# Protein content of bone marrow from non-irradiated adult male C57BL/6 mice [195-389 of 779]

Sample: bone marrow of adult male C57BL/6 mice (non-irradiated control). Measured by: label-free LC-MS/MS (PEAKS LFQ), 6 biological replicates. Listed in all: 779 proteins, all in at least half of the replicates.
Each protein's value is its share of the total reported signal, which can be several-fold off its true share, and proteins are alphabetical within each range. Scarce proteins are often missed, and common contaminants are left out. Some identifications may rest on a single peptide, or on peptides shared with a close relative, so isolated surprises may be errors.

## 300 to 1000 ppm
Gene	Name
Actr2	Actin-related protein 2
Akr1b1	Aldo-keto reductase family 1 member B1
Alox5ap	Arachidonate 5-lipoxygenase-activating protein
Alyref2	Aly/REF export factor 2
Anxa2	Annexin A2
Anxa5	Annexin A5
Anxa6	Annexin A6
Arpc3	Actin-related protein 2/3 complex subunit 3
Atp5po	ATP synthase peripheral stalk subunit OSCP, mitochondrial
Bpgm	Bisphosphoglycerate mutase
C3	Complement C3
Capg	Macrophage-capping protein
Cct8	T-complex protein 1 subunit theta
Ckm	Creatine kinase M-type
Clic1	Chloride intracellular channel protein 1
Cs	Citrate synthase, mitochondrial
Ctsb	Cathepsin B
Dbi	Acyl-CoA-binding protein
Ddx5	Probable ATP-dependent RNA helicase DDX5
Dstn	Destrin
Ear2	Eosinophil cationic protein 2
Eef1b	Elongation factor 1-beta
Erh	Enhancer of rudimentary homolog
Fermt3	Fermitin family homolog 3
Gda	Guanine deaminase
Grb2	Growth factor receptor-bound protein 2
Hexb	Beta-hexosaminidase subunit beta
Hnrnpa1	Heterogeneous nuclear ribonucleoprotein A1
Hnrnpd	Heterogeneous nuclear ribonucleoprotein D0
Hp	Haptoglobin
Iqgap1	Ras GTPase-activating-like protein IQGAP1
Itgam	Integrin alpha-M
Lbr	Delta(14)-sterol reductase LBR
Lif	Leukemia inhibitory factor
Lyz2	Lysozyme C-2
Mcm6	DNA replication licensing factor MCM6
Mcm7	DNA replication licensing factor MCM7
Mmp8	Neutrophil collagenase
Msn	Moesin
Ncf1	Neutrophil cytosol factor 1
Npm1	Nucleophosmin
Park7	Parkinson disease protein 7 homolog
Pcbp2	Poly(rC)-binding protein 2
Pebp1	Phosphatidylethanolamine-binding protein 1
Pf4	Platelet factor 4
Phb1	Prohibitin 1
Phb2	Prohibitin-2
Psma1	Proteasome subunit alpha type-1
Psma4	Proteasome subunit alpha type-4
Psma5	Proteasome subunit alpha type-5
Psma6	Proteasome subunit alpha type-6
Ptges3	Prostaglandin E synthase 3
Pygl	Glycogen phosphorylase, liver form
Rap1a	Ras-related protein Rap-1A
Rbbp4	Histone-binding protein RBBP4
Rhoc	Rho-related GTP-binding protein RhoC
Rpl10	Large ribosomal subunit protein uL16
Rpl18a	Large ribosomal subunit protein eL20
Rpl22	Large ribosomal subunit protein eL22
Rpl27	Large ribosomal subunit protein eL27
Rpl30	Large ribosomal subunit protein eL30
Rpl31	Large ribosomal subunit protein eL31
Rpl34	Large ribosomal subunit protein eL34
Rpl35	Large ribosomal subunit protein uL29
Rpl5	Large ribosomal subunit protein uL18
Rpl7	Large ribosomal subunit protein uL30
Rpl8	Large ribosomal subunit protein uL2
Rpl9	Large ribosomal subunit protein uL6
Rps11	Small ribosomal subunit protein uS17
Rps13	Small ribosomal subunit protein uS15
Rps26	Small ribosomal subunit protein eS26
Rps29	Small ribosomal subunit protein uS14
Rps3a	Small ribosomal subunit protein eS1
S100a6	Protein S100-A6
Sarnp	SAP domain-containing ribonucleoprotein
Set	Protein SET
Sfpq	Splicing factor, proline- and glutamine-rich
Slc25a3	Solute carrier family 25 member 3
Snrpb	Small nuclear ribonucleoprotein-associated protein B
Sptb	Spectrin beta chain, erythrocytic
Srsf3	Serine/arginine-rich splicing factor 3
Sun2	SUN domain-containing protein 2
Tuba4a	Tubulin alpha-4A chain
Tubb5	Tubulin beta-5 chain
Urod	Uroporphyrinogen decarboxylase
Vdac1	Non-selective voltage-gated ion channel VDAC1
Ywhae	14-3-3 protein epsilon

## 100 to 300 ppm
Gene name	Name
Acadl	Long-chain specific acyl-CoA dehydrogenase, mitochondrial
Aco2	Aconitate hydratase, mitochondrial
Acta2	Actin, aortic smooth muscle
Actn4	Alpha-actinin-4
Adpgk	ADP-dependent glucokinase
Alad	Delta-aminolevulinic acid dehydratase
Arap2	Arf-GAP with Rho-GAP domain, ANK repeat and PH domain-containing protein 2
Arf4	ADP-ribosylation factor 4
Atic	Bifunctional purine biosynthesis protein ATIC
Atp5f1c	ATP synthase F(1) complex subunit gamma, mitochondrial
Atp5f1d	ATP synthase F(1) complex subunit delta, mitochondrial
Btf3	Transcription factor BTF3
Canx	Calnexin
Capn1	Calpain-1 catalytic subunit
Capzb	F-actin-capping protein subunit beta
Carhsp1	Calcium-regulated heat stable protein 1
Cat	Catalase
Cct2	T-complex protein 1 subunit beta
Cct3	T-complex protein 1 subunit gamma
Cct4	T-complex protein 1 subunit delta
Cct5	T-complex protein 1 subunit epsilon
Cct7	T-complex protein 1 subunit eta
Cfl2	Cofilin-2
Chi3l1	Chitinase-3-like protein 1
Ckap4	Cytoskeleton-associated protein 4
Cmpk1	UMP-CMP kinase
Col15a1	Collagen alpha-1(XV) chain
Coro1c	Coronin-1C
Cox6c	Cytochrome c oxidase subunit 6C
Cpox	Oxygen-dependent coproporphyrinogen-III oxidase, mitochondrial
Cpq	Carboxypeptidase Q
Creg1	Protein CREG1
Ctsc	Dipeptidyl peptidase 1
Ctse	Cathepsin E
Ctsz	Cathepsin Z
Cyb5a	Cytochrome b5
Dhx9	ATP-dependent RNA helicase A
Dync1h1	Cytoplasmic dynein 1 heavy chain 1
Elavl1	ELAV-like protein 1
Erp29	Endoplasmic reticulum resident protein 29
Fbl	rRNA 2'-O-methyltransferase fibrillarin
Fth1	Ferritin heavy chain
Ganab	Neutral alpha-glucosidase AB
Gemin5	Gem-associated protein 5
Glo1	Lactoylglutathione lyase
Gnb2	Guanine nucleotide-binding protein G(I)/G(S)/G(T) subunit beta-2
Got2	Aspartate aminotransferase, mitochondrial
Grn	Progranulin
Gsdmd	Gasdermin-D
H2bc21	Histone H2B type 2-E
Hcls1	Hematopoietic lineage cell-specific protein
Hk1	Hexokinase-1
Hk3	Hexokinase-3
Hmbs	Porphobilinogen deaminase
Hnrnpm	Heterogeneous nuclear ribonucleoprotein M
Hp1bp3	Heterochromatin protein 1-binding protein 3
Hspa4	Heat shock 70 kDa protein 4
Itgb7	Integrin beta-7
Kpnb1	Importin subunit beta-1
Lgals3	Galectin-3
Lmna	Prelamin-A/C
Lsp1	Lymphocyte-specific protein 1
Ly6c2	Lymphocyte antigen 6C2
Mki67	Proliferation marker protein Ki-67
P49945	
Pa2g4	Proliferation-associated protein 2G4
Pgls	6-phosphogluconolactonase
Phldb1	Pleckstrin homology-like domain family B member 1
Plbd1	Phospholipase B-like 1
Prdx3	Thioredoxin-dependent peroxide reductase, mitochondrial
Ptma	Prothymosin alpha
Ptpa	Serine/threonine-protein phosphatase 2A activator
Rai14	Ankycorbin
Ranbp1	Ran-specific GTPase-activating protein
Rbmxl1	RNA binding motif protein, X-linked-like-1
Rnf181	E3 ubiquitin-protein ligase RNF181
Rnh1	Ribonuclease inhibitor
Rpl13a	Large ribosomal subunit protein uL13
Rpl15	Large ribosomal subunit protein eL15
Rpl23	Large ribosomal subunit protein uL14
Rpl24	Large ribosomal subunit protein eL24
Rps14	Small ribosomal subunit protein uS11
Rps17	Small ribosomal subunit protein eS17
Rps23	Small ribosomal subunit protein uS12
Rps27l	Small ribosomal subunit protein eS27-like
S100a8	Protein S100-A8
Scp2	Sterol carrier protein 2
Selenbp2	Selenium-binding protein 2
Sh3bgrl3	SH3 domain-binding glutamic acid-rich-like protein 3
Snrpd3	Small nuclear ribonucleoprotein Sm D3
Sri	Sorcin
Srsf1	Serine/arginine-rich splicing factor 1
Stip1	Stress-induced-phosphoprotein 1
Sumo2	Small ubiquitin-related modifier 2
Syncrip	Heterogeneous nuclear ribonucleoprotein Q
Tardbp	TAR DNA-binding protein 43
Tbc1d8b	TBC1 domain family member 8B
Tcp1	T-complex protein 1 subunit alpha
Thbs1	Thrombospondin-1
Tmpo	Lamina-associated polypeptide 2, isoforms beta/delta/epsilon/gamma
Tsga10	Testis-specific gene 10 protein
Tubb1	Tubulin beta-1 chain
Tubb4b	Tubulin beta-4B chain
Vamp8	Vesicle-associated membrane protein 8
Vcl	Vinculin
Vdac2	Non-selective voltage-gated ion channel VDAC2
Vdac3	Non-selective voltage-gated ion channel VDAC3
Ywhab	14-3-3 protein beta/alpha